Title: CYP72A14 – Cytochrome P450 72A14, Arabidopsis thaliana [Q9LUC6]

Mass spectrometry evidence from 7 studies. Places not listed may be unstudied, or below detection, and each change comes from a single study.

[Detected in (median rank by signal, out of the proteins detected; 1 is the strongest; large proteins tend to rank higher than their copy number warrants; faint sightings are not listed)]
shoot  no. 1600 of 5300 (2 studies, 830 to 2300)
root  no. 2900 of 7100 (4 studies, 2000 to 4000)
seed  no. 5200 of 7800 (1 study)

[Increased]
seeds of Arabidopsis thaliana accession Cvi-0 vs seeds of Arabidopsis thaliana accession Col-0; Cvi-0 vs Col-0, imbibed seeds, monosomal fraction: 5× (n=3)